# C-terminal-binding protein 1 (CTBP1), Macaca mulatta

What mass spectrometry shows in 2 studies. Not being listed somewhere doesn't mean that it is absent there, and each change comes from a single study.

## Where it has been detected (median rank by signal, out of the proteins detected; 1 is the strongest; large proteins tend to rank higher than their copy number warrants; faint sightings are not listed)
- superior temporal gyrus	rank 410 of 6000 (1 study)
- supramarginal gyrus	rank 420 of 6200 (1 study)
- frontal pole	rank 410 of 6000 (1 study)
- hippocampus	rank 660 of 5800 (1 study)
- hypothalamus	rank 870 of 6100 (1 study)
- pituitary gland	rank 950 of 7200 (1 study)
- ovary	rank 760 of 4400 (1 study)
- thymus	rank 1200 of 6800 (1 study)
- entorhinal cortex	rank 560 of 1300 (1 study)
- spleen	rank 1300 of 6400 (1 study)
- primary visual cortex	rank 600 of 1200 (1 study)
- dorsolateral prefrontal cortex	rank 630 of 1100 (1 study)
- adrenal gland	rank 1600 of 7100 (1 study)
- fallopian tube	rank 1500 of 6400 (1 study)
- skin of back	rank 1800 of 5300 (1 study)
- thyroid gland	rank 1800 of 5000 (1 study)
- uterus	rank 1800 of 4800 (1 study)
- stomach	rank 2100 of 6600 (1 study)
- liver	rank 1800 of 4900 (1 study)
- ileocecum	rank 2000 of 5300 (1 study)
- pancreas	rank 2100 of 5300 (1 study)
- duodenum	rank 2200 of 5900 (1 study)
- lung	rank 2300 of 6200 (1 study)
- cecum	rank 2400 of 6500 (1 study)
- skeletal muscle	rank 1400 of 2000 (1 study)
- heart	rank 1800 of 3300 (1 study)
- kidney	rank 2500 of 5900 (1 study)
- femoral artery	rank 2000 of 3500 (1 study)
- aortic arch	rank 2500 of 4800 (1 study)
- carotid artery	rank 2600 of 4500 (1 study)
- facial skin	rank 2400 of 3400 (1 study)